== Eif1ax – Eukaryotic translation initiation factor 4C, Rattus norvegicus ==

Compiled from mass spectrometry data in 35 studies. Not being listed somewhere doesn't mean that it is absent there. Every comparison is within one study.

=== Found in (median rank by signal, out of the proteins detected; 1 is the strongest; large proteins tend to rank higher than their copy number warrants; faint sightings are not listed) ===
- blood: #110 of 1400 (1 study)
- cultured neuronal cells: #520 of 6300 (1 study)
- INS-1 cells: #630 of 5000 (1 study)
- heart primordium: #920 of 7200 (1 study)
- primitive heart tube: #1100 of 7100 (1 study)
- astrocytes: #910 of 3700 (1 study)
- medial prefrontal cortex: #1100 of 4500 (1 study)
- submandibular gland: #1100 of 4700 (1 study)
- R28 cells: #1200 of 4200 (1 study)
- frontal cortex: #1400 of 4800 (1 study)
- INS-1E cells: #1900 of 6300 (2 studies, 1700 to 2200)
- ovary: #1300 of 2400 (1 study)
- PC12 cells: #1700 of 3700 (2 studies, 1500 to 1900)
- trigeminal ganglion: #1900 of 4800 (1 study)
- heart left ventricle: #1800 of 3900 (1 study)
- atrial cardiomyocytes: #2000 of 4400 (1 study)
- cardiomyocyte-neuron co-culture: #1500 of 2500 (1 study)
- neurointermediate lobe of pituitary: #2800 of 7800 (1 study)
- bone marrow mesenchymal stromal cells: #2700 of 7300 (1 study)
- cardiac fibroblasts: #1700 of 2800 (1 study)
- kidney: #2600 of 6500 (2 studies, 2000 to 3200)
- cerebellum molecular layer: #2400 of 5100 (1 study)
- hippocampus: #2700 of 6500 (2 studies, 2400 to 2900)
- liver: #2100 of 3500 (1 study)
- spinal cord: #3200 of 6700 (2 studies, 3000 to 3400)
- heart: #2600 of 4400 (5 studies, 1200 to 2700)
- cerebellar white matter: #2800 of 4900 (1 study)
- right ventricle: #3000 of 5300 (1 study)
- right atrium: #3200 of 5700 (1 study)

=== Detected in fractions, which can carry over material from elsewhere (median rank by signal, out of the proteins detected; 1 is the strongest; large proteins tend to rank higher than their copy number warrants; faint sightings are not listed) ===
- INS-1E cells, cytoplasm: #1500 of 6800 (1 study)

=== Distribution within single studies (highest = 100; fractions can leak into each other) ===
- fractions of INS-1E cells: cytoplasm 100, whole 56, membranes 23, nucleus 17

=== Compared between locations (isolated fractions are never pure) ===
- cardiac fibroblasts vs cardiomyocytes, in Rattus norvegicus: quantified only in fibroblasts (n=3)
- membrane fraction vs total lysate, in Rattus norvegicus INS-1E cells: 2.8× lower (n=3)
- nucleus vs total lysate, in Rattus norvegicus INS-1E cells: 3.2× lower (n=3)